## OSJNBa0032G11.5 – Late embryogenesis abundant protein, Oryza sativa

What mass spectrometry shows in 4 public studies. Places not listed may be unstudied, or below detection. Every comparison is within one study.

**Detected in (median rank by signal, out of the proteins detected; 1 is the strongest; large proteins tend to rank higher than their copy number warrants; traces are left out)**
  seed — rank 420 of 6000 (1 study)
  seedling — rank 640 of 4200 (1 study)
  leaf — rank 940 of 7800 (3 studies, 350 to 1700)